# disA, DNA integrity scanning protein DisA, Streptomyces coelicolor

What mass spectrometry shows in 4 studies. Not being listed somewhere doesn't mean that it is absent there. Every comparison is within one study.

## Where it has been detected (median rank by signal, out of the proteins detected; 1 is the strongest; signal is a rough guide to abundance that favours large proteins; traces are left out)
* cultured cells [#880 of 1900 (4 studies, 580 to 1100)]

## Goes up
* strain 2H1A vs wild type, in Streptomyces coelicolor colonies grown on SFM agar: 1.7× (n=3)
* strain 2H1I vs wild type, in Streptomyces coelicolor colonies grown on SFM agar: 1.7× (n=3)
* strain 8H1B vs wild type, in Streptomyces coelicolor colonies grown on SFM agar: 1.6× (n=3)
* strain 9H1A vs wild type, in Streptomyces coelicolor colonies grown on SFM agar: 1.6× (n=3)